**ATP6V0D1, ATPase H+ transporting V0 subunit d1 in Equus caballus [A0A9L0R7W8]**

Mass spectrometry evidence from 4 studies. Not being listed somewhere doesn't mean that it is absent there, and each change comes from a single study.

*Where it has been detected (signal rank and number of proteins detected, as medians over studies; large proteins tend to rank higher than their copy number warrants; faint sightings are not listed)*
- deep digital flexor tendon — no. 1600 of 3900 (1 study)
- common digital extensor tendon — no. 1700 of 3800 (1 study)
- superficial digital flexor tendon — no. 2000 of 4600 (1 study)
- myofibroblasts — no. 1800 of 3200 (1 study)
- articular cartilage — no. 1900 of 3000 (1 study)
- left ventricle — no. 2600 of 4500 (1 study)
- right atrium — no. 2900 of 4800 (1 study)
- right ventricle — no. 2900 of 4600 (1 study)